# vmhc – Ventricular myosin heavy chain in Danio rerio

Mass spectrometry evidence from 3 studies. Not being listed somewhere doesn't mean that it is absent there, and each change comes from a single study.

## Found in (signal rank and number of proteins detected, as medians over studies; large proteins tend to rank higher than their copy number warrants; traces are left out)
heart ventricle; #21 of 440 (1 study)
larval trunk; #86 of 5700 (1 study)
ventricle; #340 of 5000 (1 study)
atrium; #2300 of 5300 (1 study)

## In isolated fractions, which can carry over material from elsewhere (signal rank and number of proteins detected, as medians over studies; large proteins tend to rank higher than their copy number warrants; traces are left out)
heart ventricle, half-decellularized extracellular matrix; #9 of 370 (1 study)
heart ventricle, decellularized extracellular matrix; #10 of 360 (1 study)

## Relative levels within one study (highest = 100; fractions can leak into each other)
fractions of heart ventricle: half-decellularized extracellular matrix 100, decellularized extracellular matrix 89, whole 37

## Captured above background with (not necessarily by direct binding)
fully decellularized vs native whole ventricles, in ventricles of adult zebrafish hearts: 2.1x (n=3)
half-decellularized vs native whole ventricles, in ventricles of adult zebrafish hearts: 2.3x (n=3)